SrpRbeta (Signal recognition particle receptor subunit beta), Drosophila melanogaster [Q9VSN9]

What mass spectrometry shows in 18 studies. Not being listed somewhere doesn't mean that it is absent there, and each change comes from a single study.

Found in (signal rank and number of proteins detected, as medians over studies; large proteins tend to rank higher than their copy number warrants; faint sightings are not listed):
* male accessory gland; #530 of 1500 (1 study)
* prepupa; #1200 of 6900 (1 study)
* embryo; #900 of 1600 (1 study)
* S2R+ cells; #1500 of 4200 (1 study)
* flight muscle; #1100 of 2200 (1 study)
* midgut; #1300 of 2400 (1 study)
* whole body; #1900 of 4900 (2 studies, 1700 to 2200)
* head; #2300 of 5300 (3 studies, 2100 to 2600)
* larva; #2400 of 5100 (2 studies, 1800 to 3100)
* testis; #3000 of 5700 (1 study)

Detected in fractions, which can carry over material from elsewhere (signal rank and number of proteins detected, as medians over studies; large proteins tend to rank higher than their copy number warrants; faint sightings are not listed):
* Kc167 cells, nucleus; #290 of 3600 (1 study)
* L2-4 cells, final pellet; #290 of 3300 (1 study)
* S2 cells, lipid droplets; #410 of 4100 (1 study)
* L2-4 cells, membranes; #570 of 3900 (1 study)
* L2-4 cells, soluble nuclear extract; #620 of 3800 (1 study)
* embryo, nuclear matrix; #370 of 1300 (1 study)
* embryo, nucleus; #660 of 3600 (1 study)
* L2-4 cells, chromatin; #980 of 3400 (1 study)

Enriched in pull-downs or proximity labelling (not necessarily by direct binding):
* Golgi Mgat2-TurboID vs lacZ without TurboID [NeutrAvidin pull-downs of biotinylated proteins from fat body of Drosophila melanogaster larvae 6 h after wing imaginal disc ablation]: 5.9-fold (n=3)
* cytosolic V5-TurboID vs lacZ without TurboID [NeutrAvidin pull-downs of biotinylated proteins from fat body of Drosophila melanogaster larvae 6 h after wing imaginal disc ablation]: 18-fold (n=3)
* Golgi Mgat2-TurboID vs lacZ without TurboID [NeutrAvidin pull-downs of biotinylated proteins from fat body of Drosophila melanogaster larvae 0 h after wing imaginal disc ablation]: 8.5-fold (n=3)
* cytosolic V5-TurboID vs lacZ without TurboID [NeutrAvidin pull-downs of biotinylated proteins from fat body of Drosophila melanogaster larvae 0 h after wing imaginal disc ablation]: 16-fold (n=3); this study has 3 more such comparisons